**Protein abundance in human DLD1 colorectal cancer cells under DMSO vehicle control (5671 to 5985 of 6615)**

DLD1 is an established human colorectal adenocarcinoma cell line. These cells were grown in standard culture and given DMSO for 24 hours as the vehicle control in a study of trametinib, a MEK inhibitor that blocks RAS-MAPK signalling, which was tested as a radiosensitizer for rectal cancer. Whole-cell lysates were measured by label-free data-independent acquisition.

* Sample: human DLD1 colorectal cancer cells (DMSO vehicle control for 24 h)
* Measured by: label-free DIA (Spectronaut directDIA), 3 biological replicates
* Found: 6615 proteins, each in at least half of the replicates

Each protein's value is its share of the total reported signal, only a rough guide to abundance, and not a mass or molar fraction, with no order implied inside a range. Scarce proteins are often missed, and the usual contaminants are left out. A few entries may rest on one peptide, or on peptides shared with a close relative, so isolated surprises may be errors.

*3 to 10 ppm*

* ACAD10
* AGTPBP1
* ALG6
* ARHGAP12
* ARHGEF39
* ARNT
* ARV1
* ASB9
* ASXL2
* ATF6
* ATG101
* ATG2B
* ATG4C
* ATR
* AXIN1
* B9D1
* BAG1
* BANP
* BICD1
* BLOC1S3
* BLOC1S5
* BRD3
* BRD7
* BRD8
* BTRC
* BUD13
* C18orf21
* C19orf47
* C4orf33
* C6orf47
* CAMKMT
* CCDC127
* CCDC190
* CCNB2
* CCNL1
* CD99
* CDAN1
* CDC37L1
* CDC42SE1
* CDK16/CDK17
* CDK8/CDK19
* CDS1
* CEBPZOS
* CEPT1
* CHAF1A
* CIR1
* CISD3
* CLDN2
* CLSPN
* CMC1
* CMC2
* CMIP
* CNNM4/CNNM2
* COMMD7
* COQ10B
* COQ8A
* COX17
* COX5B
* CRIPT
* CSF2RA
* CSNK1G1
* CTIF
* CTSH
* CYP2J2
* DAP
* DDB2
* DDX59
* DECR2
* DENND4B
* DESI1
* DGCR8
* DHRS13
* DHX40
* DIS3L
* DMAC2L
* DNAJB2
* DNAJC5
* DPEP1
* DROSHA
* DUSP15
* DYNC1I1
* DYNC2I2
* E2F3
* EAPP
* EML3
* ENGASE
* FAM111A
* FAM76A
* FAM98C
* FANCL
* FARP2
* FBXO21
* FBXO38
* FBXW5
* FERRY3
* FHL3
* FKBP7
* FNTB
* FOXP1
* FRMD5
* FXYD3
* FYN
* GAB1
* GCFC2
* GDAP2
* GGA1
* GINS3
* GK/GK3
* GNB1L
* GNPAT
* GOSR2
* GPR39
* GRB10
* H1-8
* HECA
* HMG20B
* HNF1B
* HNF4A
* HYPK
* IFI30
* IFT74
* IFT80
* INPP5F
* INTS15
* IPMK
* IRAK1
* IRGQ
* JADE2
* KANK1
* KCTD10
* KCTD15
* KDF1
* KDM4B
* KIAA0319L
* KIF15
* KIF3B
* KLF13
* KLF16
* KLHL26
* KLK6
* KXD1
* LAGE3
* LAMA5
* LETMD1
* LXN
* MAGED1
* MAP2
* MAP2K7
* MAP3K6
* MAU2
* MECP2
* MED30
* MEST
* METTL21A
* METTL26
* MEX3D
* MFN1
* MICAL3
* MIS12
* MLLT6
* MOSPD1
* MRPL50
* MSL1
* MST1L
* MT-CO3
* MT-ND3
* MT1E
* MTFR1
* MTG2
* MTHFR
* N4BP1
* NAT14
* NCOR1
* NDUFAF6
* NOD2
* NOPCHAP1
* NOS1AP
* NPC1
* NQO2
* NSD1
* NSD3
* NUCB2
* ORC6
* P2RX4
* P3H4
* PAAT
* PACC1
* PAN3
* PANK3
* PDK1
* PHLDB2
* PIGB
* PIGO
* PITX2
* PKD1
* PLEKHF1
* PMS2
* PNPLA8
* PODXL2
* POLK
* PPIL3
* PPP1R37
* PPP2CB
* PRKCB/PRKCA
* PROSER1
* PSRC1
* PTDSS2
* PXK
* RAB11FIP5
* RAB12
* RACGAP1
* REX1BD
* RGPD5
* RMI2
* RUSF1
* SCNN1A
* SCYL3
* SDC4
* SDE2
* SENP2
* SEPHS2
* SERINC1
* SETD1A
* SETD6
* SFT2D2
* SFT2D3
* SHROOM1
* SKA1
* SLC11A2
* SLC25A16
* SLC25A17
* SLC25A26
* SLC25A36
* SLC25A40
* SLC30A6
* SLC38A10
* SLC39A7
* SMAD1
* SMARCAD1
* SMIM14
* SNX19
* SNX30
* SPNS1
* SRR
* STK25
* STK4
* SUGP1
* SYNE2
* TASOR2
* TBC1D1
* TBC1D10A
* TBC1D25
* TBC1D9
* TERF1
* TFAP4
* TFPT
* TGFB1
* TGOLN2
* TLR2
* TMEM141
* TMEM14A
* TMEM161A
* TMEM181
* TMEM200A
* TMEM63A
* TMLHE
* TMUB2
* TNFRSF10A
* TNIP1
* TNRC6A
* TOR2A
* TRAF3IP1
* TRAF7
* TRAPPC2/TRAPPC2B
* TREX1
* TRIM3
* TRIM5
* TRNAU1AP
* TSC1
* TSPAN14
* TTC38
* TUBGCP6
* TVP23C/TVP23B
* TXN2
* TYSND1
* UBE2J2
* UBE2V2
* UBE3B
* UBQLN2
* UBQLN4
* UCKL1
* UQCRH
* USF1
* USP6NL
* VPS37B
* VPS72
* VRK3
* VTI1A
* WASH6P
* WASHC2A
* WDR7
* WDR81
* WDR90
* YPEL5
* ZBTB24
* ZCCHC3
* ZCRB1
* ZFYVE26
* ZMIZ2
* ZNF281
* ZNF320
* ZNF385A
* ZNF593
* ZNF644
* ZWINT